## Protein changes in human gingival fibroblasts 48 hours after HSV-1 infection [1-334 of 669]

Human gingival fibroblasts grown in culture were infected with herpes simplex virus type 1 (HSV-1). Proteins at 48 h were compared with those at 0 h using data-independent acquisition mass spectrometry. HSV-1 triggers innate antiviral signalling through interferons, and it also suppresses host gene expression as its own replication proceeds.

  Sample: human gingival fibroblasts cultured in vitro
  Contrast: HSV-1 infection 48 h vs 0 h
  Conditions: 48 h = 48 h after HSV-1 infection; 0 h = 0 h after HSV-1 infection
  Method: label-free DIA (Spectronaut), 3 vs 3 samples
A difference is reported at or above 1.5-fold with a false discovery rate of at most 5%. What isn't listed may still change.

Of 5195 proteins compared, 298 were higher and 371 lower in “48 h” than in “0 h”.

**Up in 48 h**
  MX1 Interferon-induced GTP-binding protein Mx1 [P20591]  48-fold
  IFIT2 Interferon-induced protein with tetratricopeptide repeats 2 [P09913]  32-fold
  IFIT1 Antiviral innate immune response effector IFIT1 [P09914]  28-fold
  TFPI2 Tissue factor pathway inhibitor 2 [P48307]  27-fold
  IFIT3 Interferon-induced protein with tetratricopeptide repeats 3 [O14879]  24-fold
  ISG15 Ubiquitin-like protein ISG15 [P05161]  23-fold
  MB2 Metastasis related protein [Q9HC85]  14-fold
  PTGS2 Prostaglandin G/H synthase 2 [P35354]  12-fold
  CMPK2 UMP-CMP kinase 2, mitochondrial [Q5EBM0]  12-fold
  OASL 2'-5'-oligoadenylate synthase-like protein [Q15646]  11-fold
  TNFAIP6 Tumor necrosis factor-inducible gene 6 protein [P98066]  8.6-fold
  ISG20 Interferon-stimulated gene 20 kDa protein [Q96AZ6]  8.5-fold
  RIGI Antiviral innate immune response receptor RIG-I [O95786]  8.1-fold
  CXCL8 Multifunctional fusion protein [C9J4T6]  7.6-fold
  OAS2 2'-5' oligoadenylate synthase [A0A087X0V5]  7.4-fold
  CXCL1 Growth-regulated alpha protein [P09341]  7.2-fold
  ICAM1 Intercellular adhesion molecule 1 [P05362]  6.9-fold
  RSAD2 S-adenosylmethionine-dependent nucleotide dehydratase RSAD2 [Q8WXG1]  6.4-fold
  NR4A3 Nuclear receptor subfamily 4 group A member 3 [Q92570]  6.2-fold
  WARS1 Tryptophan--tRNA ligase, cytoplasmic [P23381]  5.9-fold
  A8K3J8 GTP-binding protein  5.8-fold
  B4DYN8 Interferon-induced protein 44  5.5-fold
  HELZ2 3'-5' exoribonuclease HELZ2 [Q9BYK8]  5.3-fold
  H1-2 Histone H1.2 [P16403]  5.2-fold
  TNFAIP3 Ubiquitinyl hydrolase 1 [D3TTZ3]  4.9-fold
  NMES1 Normal mucosa of esophagus-specific gene 1 protein [Q9C002]  4.7-fold
  SLC15A3 Solute carrier family 15 member 3 [A0A7P0T8B5]  4.6-fold
  B2R7Y0 cDNA, FLJ93654, highly similar to Homo sapiens serpin peptidase inhibitor, clade B (ovalbumin), member 2 (SERPINB2), mRNA  4.4-fold
  HLA-F HLA class I histocompatibility antigen, alpha chain F [P30511]  4.4-fold
  IL7R Interleukin-7 receptor subunit alpha [P16871]  4-fold
  GBP1 Guanylate-binding protein 1 [P32455]  4-fold
  PLSCR1 Phospholipid scramblase [C9J7K9]  3.8-fold
  OTUD7B OTU domain-containing protein 7B [Q6GQQ9]  3.7-fold
  THEMIS2 Protein THEMIS2 [Q5TEJ8]  3.5-fold
  MTFMT Methionyl-tRNA formyltransferase, mitochondrial [Q96DP5]  3.5-fold
  IL6 Interleukin-6 [A0A8Q3SJL1]  3.4-fold
  B3KUP5 cDNA FLJ40350 fis, clone TESTI2033441, highly similar to Probable ATP-dependent helicase LGP2  3.2-fold
  A6NGH2 Sodium/potassium-transporting ATPase subunit beta  3.2-fold
  ZC3HAV1 Zinc finger CCCH-type antiviral protein 1 [Q7Z2W4]  3.2-fold
  TAGLN3 Transgelin 3 [H7C5N2]  3.2-fold
  ADAMTS4 A disintegrin and metalloproteinase with thrombospondin motifs 4 [O75173]  3-fold
  PLEKHA4 Pleckstrin homology domain-containing family A member 4 [Q9H4M7]  3-fold
  A0A6G9EL94 COL4A1s  3-fold
  GPC4 Glypican-4 [O75487]  2.8-fold
  DDX60 RNA helicase [A0A7P0T8Y0]  2.8-fold
  CD55 Complement decay-accelerating factor [A0A172WBW8]  2.7-fold
  NAMPT Nicotinamide phosphoribosyltransferase [A0A7P0T9I9]  2.7-fold
  TAPBP Tapasin [A0A0A0MSV9]  2.7-fold
  FGF2 Fibroblast growth factor [D9ZGF5]  2.7-fold
  B4DTY9 Integrin beta  2.6-fold
  B2RBL3 Thymidine phosphorylase  2.6-fold
  VEGFC Vascular endothelial growth factor C [P49767]  2.6-fold
  GOLT1B Vesicle transport protein GOT1B [Q9Y3E0]  2.6-fold
  A0A1V0E3W5 Antigen peptide transporter 1  2.6-fold
  A0A384NL29 Superoxide dismutase  2.6-fold
  A8K669 Legumain  2.5-fold
  HLA-C HLA class I histocompatibility antigen, C alpha chain [P10321]  2.5-fold
  HLA-A HLA class I histocompatibility antigen, A alpha chain [P04439]  2.5-fold
  TAP2 Antigen peptide transporter 2 [A0A087WYD6]  2.4-fold
  SIN3B SIN3 transcription regulator family member B [M0QYC5]  2.4-fold
  B3KVN0 Solute carrier family 2, facilitated glucose transporter member 1  2.4-fold
  IFITM3 Interferon induced transmembrane protein 3 [E9PS44]  2.4-fold
  ITPRIP Inositol 1,4,5-trisphosphate receptor-interacting protein [Q8IWB1]  2.4-fold
  B3KVV1 Thrombomodulin  2.3-fold
  SERPINB9 Serpin B9 [P50453]  2.3-fold
  TNFAIP2 Tumor necrosis factor alpha-induced protein 2 [Q03169]  2.3-fold
  UBE2L6 Ubiquitin/ISG15-conjugating enzyme E2 L6 [O14933]  2.3-fold
  B2M Beta-2-microglobulin [H0YLF3]  2.3-fold
  STAT1 Signal transducer and activator of transcription [A0A669KB68]  2.3-fold
  SLC27A3 Long-chain fatty acid transport protein 3 [Q5K4L6]  2.3-fold
  GBP2 Guanylate-binding protein 2 [P32456]  2.3-fold
  A8KA76 RNA helicase  2.3-fold
  B4DIT7 Protein-glutamine gamma-glutamyltransferase 2  2.3-fold
  HERC5 E3 ISG15--protein ligase HERC5 [Q9UII4]  2.2-fold
  APOL2 Apolipoprotein L2 [Q9BQE5]  2.2-fold
  B3KUZ5 Cdc42 effector protein 2  2.2-fold
  TREX1 Exodeoxyribonuclease III [Q5TZT0]  2.2-fold
  OGFR Opioid growth factor receptor [Q9NZT2]  2.2-fold
  LAP3 Cytosol aminopeptidase [P28838]  2.2-fold
  CAV2 Caveolin-2 [P51636]  2.2-fold
  PAG1 Phosphoprotein associated with glycosphingolipid-enriched microdomains 1 [Q9NWQ8]  2.2-fold
  SAMD9 Sterile alpha motif domain-containing protein 9 [Q5K651]  2.1-fold
  HK2 Hexokinase-2 [P52789]  2.1-fold
  ITGB3 Integrin beta [A0A5E4DMZ9]  2.1-fold
  PFKFB3 6-phosphofructo-2-kinase/fructose-2,6-biphosphatase 3 [A0A1W2PR17]  2.1-fold
  B3KT70 Hexokinase  2.1-fold
  YRDC Threonylcarbamoyl-AMP synthase [Q86U90]  2.1-fold
  PVR PVR cell adhesion molecule [A0A0C4DG49]  2.1-fold
  SAMD9L Sterile alpha motif domain-containing protein 9-like [Q8IVG5]  2.1-fold
  B2R6X6 Peptidyl-prolyl cis-trans isomerase  2.1-fold
  IGFBP3 Insulin-like growth factor-binding protein 3 [A6XND0]  2.1-fold
  RAP1A Ras-related protein Rap-1A [P62834]  2.1-fold
  RIPK2 Receptor-interacting serine/threonine-protein kinase 2 [A0A0S2Z4Z8]  2.1-fold
  SOS1 SOS1 [A0A2X0SG47]  2.1-fold
  CTSS Cathepsin S [A0A7P0TAQ0]  2.1-fold
  ITGA2 Integrin alpha-2 [P17301]  2.1-fold
  PHLDA2 Pleckstrin homology-like domain family A member 2 [Q53GA4]  2.1-fold
  FAM40B Family with sequence similarity 40, member B [A4D1K4]  2.1-fold
  BTN2A1 Butyrophilin subfamily 2 member A1 [Q7KYR7]  2.1-fold
  ALDH2 Aldehyde dehydrogenase, mitochondrial [P05091]  2-fold
  GAPD glyceraldehyde-3-phosphate dehydrogenase (phosphorylating) [Q16768]  2-fold
  AGRN Agrin [O00468]  2-fold
  SLC39A14 Metal cation symporter ZIP14 [A0A0S2Z534]  2-fold
  B4DVE1 Galectin-3-binding protein  2-fold
  IGSF8 Immunoglobulin superfamily member 8 [Q969P0]  2-fold
  CALHM5 Calcium homeostasis modulator protein 5 [Q8N5C1]  2-fold
  SAMHD1 Deoxynucleoside triphosphate triphosphohydrolase SAMHD1 [Q9Y3Z3]  2-fold
  A8K2S5 Monoacylglycerol lipase ABHD2  2-fold
  B3KQQ9 Serine protease 23  2-fold
  ALDH1A1 Aldehyde dehydrogenase 1A1 [P00352]  2-fold
  RAB24 RAB24, member RAS oncogene family [F8W8H5]  2-fold
  RBM42 RNA-binding protein 42 [K7EP90]  2-fold
  PRSS1 trypsin [E7EQ64]  2-fold
  H1-0 Histone H1.0 [P07305]  2-fold
  CCNK Cyclin-K [O75909]  1.9-fold
  PNPT1 Polyribonucleotide nucleotidyltransferase 1, mitochondrial [Q8TCS8]  1.9-fold
  HLA-B HLA class I histocompatibility antigen, B alpha chain [P01889]  1.9-fold
  CD82 CD82 antigen [P27701]  1.9-fold
  PLAUR Urokinase plasminogen activator surface receptor [Q03405]  1.9-fold
  A8K651 Complement component 1 Q subcomponent-binding protein, mitochondrial  1.9-fold
  ACT Actin-like protein [Q562Z4]  1.9-fold
  B2R8N1 COP9 signalosome complex subunit 8  1.9-fold
  B2RE38 Sialin  1.9-fold
  BASP1 Brain acid soluble protein 1 [P80723]  1.9-fold
  NDUFA11 NADH dehydrogenase [ubiquinone] 1 alpha subcomplex subunit 11 [Q86Y39]  1.9-fold
  AK4 Adenylate kinase 4, mitochondrial [A0A384N647]  1.9-fold
  TAPBPL Tapasin-related protein [Q9BX59]  1.9-fold
  B4DPH5 Aminopeptidase N  1.9-fold
  RELB Transcription factor RelB [D6R992]  1.9-fold
  TRIM21 E3 ubiquitin-protein ligase TRIM21 [P19474]  1.8-fold
  IGFBP6 Insulin-like growth factor-binding protein 6 [A0A3B3IUE0]  1.8-fold
  BAG1 BAG family molecular chaperone regulator 1 [A0A0S2Z3K4]  1.8-fold
  NDUFA5 NADH dehydrogenase [ubiquinone] 1 alpha subcomplex subunit 5 [H7BYD0]  1.8-fold
  A8K9B9 cDNA FLJ77391, highly similar to Homo sapiens EH-domain containing 4 (EHD4), mRNA  1.8-fold
  PTPN1 Tyrosine-protein phosphatase non-receptor type 1 [P18031]  1.8-fold
  SPCS1 Signal peptidase complex subunit 1 [A0A5F9YFS9]  1.8-fold
  GEM GTP-binding protein GEM [P55040]  1.8-fold
  GMPR GMP reductase 1 [P36959]  1.8-fold
  HMGA2 High mobility group AT-hook 2 [F5H2A4]  1.8-fold
  ACSL3 long-chain-fatty-acid--CoA ligase [A0A7P0TA76]  1.8-fold
  NOCT Nocturnin [Q9UK39]  1.8-fold
  SLC7A5 Large neutral amino acids transporter small subunit 1 [Q01650]  1.8-fold
  B4DGC1 cDNA FLJ59877, highly similar to LAG1 longevity assurance homolog 5  1.8-fold
  SECTM Protein K-12 [A0A348GSH9]  1.8-fold
  CISD1 CDGSH iron-sulfur domain-containing protein 1 [Q9NZ45]  1.8-fold
  SGPP1 Sphingosine-1-phosphate phosphatase 1 [Q9BX95]  1.8-fold
  CANX Calnexin [A0A7P0T937]  1.8-fold
  Q96DP0 NADH dehydrogenase [ubiquinone] flavoprotein 3, mitochondrial  1.8-fold
  ATP1A4 Sodium/potassium-transporting ATPase subunit alpha-4 [Q13733]  1.8-fold
  ACSL4 Long-chain-fatty-acid--CoA ligase 4 [O60488]  1.8-fold
  B2R748 Interleukin-1 receptor-associated kinase-like 2  1.8-fold
  SLC3A2 Amino acid transporter heavy chain SLC3A2 [A0A7P0TAN7]  1.8-fold
  MMP3 Stromelysin-1 [P08254]  1.8-fold
  MLKL Mixed lineage kinase domain-like protein [Q8NB16]  1.8-fold
  TNIP1 TNFAIP3-interacting protein 1 [A0A0A0MRZ4]  1.8-fold
  CCL2 C-C motif chemokine 2 [P13500]  1.8-fold
  SCARB2 Scavenger receptor class B member 2 [A0A1W2PS43]  1.8-fold
  APOBEC3G DNA dC->dU-editing enzyme APOBEC-3G [M4VSD8]  1.8-fold
  B3KY04 cDNA FLJ46506 fis, clone THYMU3030752, highly similar to BTB/POZ domain-containing protein KCTD12  1.8-fold
  RNF149 E3 ubiquitin-protein ligase RNF149 [Q8NC42]  1.8-fold
  PARP12 Protein mono-ADP-ribosyltransferase PARP12 [Q9H0J9]  1.8-fold
  PML Protein PML [P29590]  1.8-fold

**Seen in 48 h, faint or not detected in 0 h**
  CXCL10 C-X-C motif chemokine 10 [P02778]  3/3 replicates
  CXCL11 C-X-C motif chemokine 11 [O14625]  3/3 replicates
  CXCL5 C-X-C motif chemokine 5 [P42830]  3/3 replicates
  CCL20 C-C motif chemokine 20 [P78556]  3/3 replicates
  ARHGAP27 Rho GTPase-activating protein 27 [A0A0G2JNY3]  3/3 replicates
  NUP210 Nuclear pore membrane glycoprotein 210 [Q8TEM1]  3/3 replicates
  B2R880 ADP-ribosyl cyclase/cyclic ADP-ribose hydrolase 1  3/3 replicates
  NPNT Nephronectin [D6RH31]  3/3 replicates
  RTP4 Receptor-transporting protein 4 [Q96DX8]  3/3 replicates
  TNFSF10 Tumor necrosis factor ligand superfamily member 10 [P50591]  3/3 replicates

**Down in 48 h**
  CDC42EP4 Cdc42 effector protein 4 [Q9H3Q1]  26-fold
  CDC42EP3 CDC42 effector protein 3 [C9JEZ4]  5-fold
  MKKS Alternative protein MKKS [Q9HB66]  4.9-fold
  SCD Stearoyl-CoA desaturase [O00767]  4.8-fold
  KIF20A Kinesin-like protein KIF20A [O95235]  4.7-fold
  ATP6V0C V-type proton ATPase proteolipid subunit [H3BNI4]  4.7-fold
  PSMG4 Proteasome assembly chaperone 4 [D6RB92]  4.6-fold
  PPT1 Palmitoyl-protein thioesterase 1 [A0A286YFF7]  4.3-fold
  PDE6D Phosphodiesterase 6D [B8ZZK5]  4.3-fold
  SELENOH Selenoprotein H [Q8IZQ5]  4-fold
  COL1A2 Collagen, type I, alpha 2, isoform CRA_c [A0A384MDU2]  4-fold
  RYBP RING1 and YY1-binding protein [Q8N488]  3.9-fold
  ASF1A Histone chaperone ASF1A [Q9Y294]  3.8-fold
  FADS2 Acyl-CoA 6-desaturase [O95864]  3.8-fold
  COL1A1 Collagen alpha-1(I) chain [P02452]  3.7-fold
  H1-3 Histone H1.3 [P16402]  3.7-fold
  AKR1B10 Aldo-keto reductase family 1 member B10 [O60218]  3.7-fold
  MXRA8 Matrix remodeling-associated protein 8 [Q9BRK3]  3.7-fold
  CTHRC1 Collagen triple helix repeat-containing protein 1 [Q96CG8]  3.3-fold
  APBB2 Amyloid beta protein-binding family B member 2 isoform 1 [A0A0S2Z3A0]  3.2-fold
  RRM1 Ribonucleoside-diphosphate reductase large subunit [P23921]  3.1-fold
  A8K9A5 Thymidylate synthase  3.1-fold
  B2R4N3 Ubiquitin-like protein 5  3-fold
  A8K5A4 Ceruloplasmin  3-fold
  RPP40 Ribonuclease P 40kDa subunit, isoform CRA_c [A0A087X1N3]  3-fold
  AOC3 Amine oxidase [copper-containing] 3 [Q16853]  2.9-fold
  B2RCQ6 Betaine--homocysteine S-methyltransferase 1  2.9-fold
  MAP7D3 MAP7 domain containing 3 [A0A0A0MRP0]  2.8-fold
  SNX21 Sorting nexin family member 21 [Q5JZH3]  2.8-fold
  DDX56 RNA helicase [G3V0G3]  2.8-fold
  LSM5 U6 snRNA-associated Sm-like protein LSm5 [Q9Y4Y9]  2.8-fold
  B4DWJ9 Protein CUSTOS  2.7-fold
  PROS1 Vitamin K-dependent protein S [A0A0S2Z4L3]  2.7-fold
  NDFIP1 NEDD4 family-interacting protein 1 [Q9BT67]  2.7-fold
  CXCL12 Stromal cell-derived factor 1 [P48061]  2.7-fold
  B3KWN0 cDNA FLJ43389 fis, clone OCBBF2007068, highly similar to Ankyrin repeat domain-containing protein 52  2.7-fold
  MAD2L1 Mitotic spindle assembly checkpoint protein MAD2A [Q13257]  2.6-fold
  DYNLT3 Dynein light chain Tctex-type 3 [A6NGJ0]  2.6-fold
  NHSL3 NHS-like protein 3 [Q9P206]  2.6-fold
  UHRF1 RING-type E3 ubiquitin transferase [A0A087WTW0]  2.6-fold
  B4DFW1 CCN family member 3  2.6-fold
  RPS28 Small ribosomal subunit protein eS28 [P62857]  2.5-fold
  RBM3 RNA-binding protein 3 [P98179]  2.5-fold
  FBLN1 Fibulin-1 [P23142]  2.5-fold
  PRSS12 Neurotrypsin [P56730]  2.5-fold
  GSN Macrophage-capping protein [A0A0U1RQL8]  2.5-fold
  PSD3 Pleckstrin and Sec7 domain containing 3 [E5RIH3]  2.5-fold
  ZMYM3 Zinc finger MYM-type containing 3 [A6NHB5]  2.4-fold
  B2R6E2 Programmed cell death protein 4  2.4-fold
  ADI1 Acireductone dioxygenase [Q9BV57]  2.4-fold
  COL12A1 Collagen alpha-1(XII) chain [D6RGG3]  2.4-fold
  NDUFAF5 Arginine-hydroxylase NDUFAF5, mitochondrial [B3KR61]  2.4-fold
  PDGFRA Platelet-derived growth factor receptor alpha [P16234]  2.3-fold
  B3KN76 Vacuolar fusion protein MON1 homolog  2.3-fold
  AMY1A Alpha-amylase [B7ZMD7]  2.3-fold
  ACTB Actin beta [A0A6Q8PGD7]  2.3-fold
  C3 Complement C3 [P01024]  2.3-fold
  CD248 Endosialin [Q9HCU0]  2.3-fold
  RPS26 Small ribosomal subunit protein eS26 [P62854]  2.3-fold
  LSM14A Protein LSM14 homolog A [Q8ND56]  2.2-fold
  TPM2 Beta tropomyosin isoform [A7XZE4]  2.2-fold
  ZMAT2 Zinc finger matrin-type protein 2 [Q96NC0]  2.2-fold
  PRRX1 Paired related homeobox 1 [G3V2N3]  2.2-fold
  XRCC5 X-ray repair cross-complementing protein 5 [P13010]  2.2-fold
  B2R4A5 28S ribosomal protein S14, mitochondrial  2.2-fold
  FAM168A Protein FAM168A [Q92567]  2.2-fold
  B4DP77 28S ribosomal protein S10, mitochondrial  2.2-fold
  SLC31A1 High affinity copper uptake protein 1 [O15431]  2.2-fold
  B5FX47 4-hydroxyphenylpyruvate dioxygenase  2.2-fold
  GLG1 Golgi apparatus protein 1 [Q92896]  2.2-fold
  SSNA1 Microtubule nucleation factor SSNA1 [O43805]  2.2-fold
  RAPGEF1 CRK SH3-binding GNRP [A0A1S5UYZ7]  2.2-fold
  DCAF6 DDB1- and CUL4-associated factor 6 [Q58WW2]  2.2-fold
  CYP1B1 Cytochrome P450 1B1 [Q16678]  2.2-fold
  PODN Podocan [A0A669KB13]  2.1-fold
  RBM28 RNA-binding protein 28 [Q9NW13]  2.1-fold
  MAN1A1 Mannosyl-oligosaccharide 1,2-alpha-mannosidase IA [P33908]  2.1-fold
  DCAF13 DDB1- and CUL4-associated factor 13 [A0A087WT20]  2.1-fold
  PPIA Peptidyl-prolyl cis-trans isomerase [A0A7I2V4V1]  2.1-fold
  CIRBP Cold-inducible RNA-binding protein [Q14011]  2.1-fold
  NPM3 Nucleoplasmin-3 [O75607]  2.1-fold
  ZBTB7A Zinc finger and BTB domain-containing protein 7A [O95365]  2.1-fold
  COMMD2 COMM domain-containing protein 2 [Q86X83]  2.1-fold
  LIG1 DNA ligase [A0A8V8TNZ9]  2.1-fold
  MEGF6 Multiple epidermal growth factor-like domains protein 6 [A0A8V8TL19]  2.1-fold
  BXDC2 Ribosome biogenesis protein BRX1 homolog [A0JLQ5]  2.1-fold
  GNG10 Guanine nucleotide-binding protein G(I)/G(S)/G(O) subunit gamma-10 [P50151]  2.1-fold
  IL6ST Interleukin-6 receptor subunit beta [A0A8V8TMJ4]  2.1-fold
  LRRC41 Leucine rich repeat containing 41 [A0A087X0S7]  2.1-fold
  B2R8Y9 Tissue factor pathway inhibitor  2.1-fold
  FBN2 Fibrillin-2 [P35556]  2.1-fold
  PTP4A1 protein-tyrosine-phosphatase [B5BU78]  2.1-fold
  SNRPE Small nuclear ribonucleoprotein E [P62304]  2-fold
  B4DDJ6 cDNA FLJ59838  2-fold
  MRTFA Myocardin related transcription factor A [A0A087WU73]  2-fold
  CPN1 Carboxypeptidase N catalytic chain [P15169]  2-fold
  A8K273 cDNA FLJ75534  2-fold
  LSM14B LSM family member 14B [Q5TBP9]  2-fold
  PDGFRB Platelet-derived growth factor receptor beta [P09619]  2-fold
  ARL6IP6 ADP ribosylation factor like GTPase 6 interacting protein 6 [A0A8I5KQ30]  2-fold
  B4E2I9 Semaphorin-3C  2-fold
  LCP1 Plastin-2 [P13796]  2-fold
  DIDO1 Death-inducer obliterator 1 [Q9BTC0]  2-fold
  COL16A1 Collagen alpha-1(XVI) chain [Q07092]  2-fold
  B4DGT4 Histone deacetylase  2-fold
  RTF2 Replication termination factor 2 [A0A0A0MQR2]  2-fold
  DPYS Dihydropyrimidinase [Q14117]  2-fold
  LTBP2 Latent-transforming growth factor beta-binding protein 2 [G3V3X5]  2-fold
  RPS29 Small ribosomal subunit protein uS14 [P62273]  2-fold
  SELENOS Selenoprotein S [A0A182DWI4]  2-fold
  B4E086 Kinetochore protein Spc24  1.9-fold
  RTL8C Retrotransposon Gag-like protein 8C [A6ZKI3]  1.9-fold
  WWTR1 WW domain containing transcription regulator 1 [C9J038]  1.9-fold
  IGF2 Insulin-like growth factor 2 [B2MUX6]  1.9-fold
  MED31 Mediator of RNA polymerase II transcription subunit 31 [Q9Y3C7]  1.9-fold
  B4DWX9 Monocarboxylate transporter 2  1.9-fold
  HACE1 E3 ubiquitin-protein ligase HACE1 [Q8IYU2]  1.9-fold
  CTSK Cathepsin K [A0A7I2V4B6]  1.9-fold
  B4DFU0 Protein lin-54 homolog  1.9-fold
  GAS6 Growth arrest-specific protein 6 [Q14393]  1.9-fold
  LSM8 U6 snRNA-associated Sm-like protein LSm8 [O95777]  1.9-fold
  CEMIP Cell migration-inducing and hyaluronan-binding protein [Q8WUJ3]  1.9-fold
  DDX27 Probable ATP-dependent RNA helicase DDX27 [Q96GQ7]  1.9-fold
  B4DMK6 RNA polymerase II subunit A C-terminal domain phosphatase SSU72  1.9-fold
  OAT Ornithine aminotransferase, mitochondrial [P04181]  1.9-fold
  FLJ11021 Arginine/serine-rich coiled-coil protein 2 [B3KMH4]  1.9-fold
  METTL2A tRNA N(3)-cytidine methyltransferase METTL2A [Q96IZ6]  1.9-fold
  PAM Peptidylglycine alpha-amidating monooxygenase [A0A804HI59]  1.9-fold
  BICC1 Protein bicaudal C homolog 1 [Q9H694]  1.9-fold
  EXOSC10 Exosome complex component 10 [Q01780]  1.9-fold
  BOD1L1 Biorientation of chromosomes in cell division 1 like 1 [H0Y9Y2]  1.9-fold
  TPM1 Tropomyosin 1 (Alpha) isoform 4 [D9YZV5]  1.9-fold
  NFIX Nuclear factor 1 [A0A087WXP2]  1.9-fold
  INPP5A Inositol polyphosphate-5-phosphatase A [Q14642]  1.9-fold
  pk Protein kinase [D4Q8H0]  1.9-fold
  BORCS7 BLOC-1-related complex subunit 7 [Q96B45]  1.9-fold
  B4DUV1 Fibulin-1  1.9-fold
  UTP14A U3 small nucleolar RNA-associated protein 14 homolog A [Q9BVJ6]  1.9-fold
  BTF3L4 Transcription factor BTF3 [E9PL10]  1.9-fold
  BAZ1B Tyrosine-protein kinase BAZ1B [Q9UIG0]  1.9-fold
  SLC67A1 Organic cation transporter-like protein 2 [A0A024RCG2]  1.9-fold
  TRUB1 Pseudouridylate synthase TRUB1 [Q8WWH5]  1.9-fold
  RPL22L1 Ribosomal protein L22 like 1 [C9JYQ9]  1.8-fold
  HDLBP Vigilin [A0A024R4E5]  1.8-fold
  FABP1 Fatty acid-binding protein, liver [A8MW49]  1.8-fold
  RASSF2 Ras association domain-containing protein 2 [P50749]  1.8-fold
  DHRS3 Short-chain dehydrogenase/reductase 3 [O75911]  1.8-fold
  SDC1 Syndecan-1 [P18827]  1.8-fold
  A8K719 Core-binding factor subunit beta  1.8-fold
  XRCC6 X-ray repair cross-complementing protein 6 [P12956]  1.8-fold
  ERCC5 ERCC excision repair 5, endonuclease [A0A090HNM7]  1.8-fold
  MPG DNA-3-methyladenine glycosylase II [A2IDA3]  1.8-fold
  PRXL2B Prostamide/prostaglandin F synthase [A0A0A0MT35]  1.8-fold
  TGFBR2 TGF-beta receptor type-2 [A3QNQ0]  1.8-fold
  PQBP1 Polyglutamine-binding protein 1 [A0A0S2Z556]  1.8-fold
  PTK7 Inactive tyrosine-protein kinase 7 [Q13308]  1.8-fold
  LOX Lysyl oxidase homolog [D0PNI2]  1.8-fold
  LRP1 Prolow-density lipoprotein receptor-related protein 1 [Q07954]  1.8-fold
  ARPP19 cAMP-regulated phosphoprotein 19 [H3BMD8]  1.8-fold
  PCOLCE Procollagen C-endopeptidase enhancer 1 [Q15113]  1.8-fold
  GPN1 GPN-loop GTPase 1 [Q9HCN4]  1.8-fold
  HPF1 Histone PARylation factor 1 [Q9NWY4]  1.8-fold

Interferon-stimulated proteins dominate the increases, including MX1, the IFITs, ISG15, CMPK2, OASL and RIG-I, along with the inflammatory enzyme PTGS2 and the chemokines CXCL8 and CXCL1. Decreases include enzymes for DNA precursor synthesis (ribonucleotide reductase RRM1, thymidylate synthase) and the mitotic kinesin KIF20A, consistent with halted proliferation. Type I collagen and the fatty acid desaturases SCD and FADS2 also fall. Viral proteins were not searched, and the baseline is the 0 h sample rather than time-matched uninfected cells.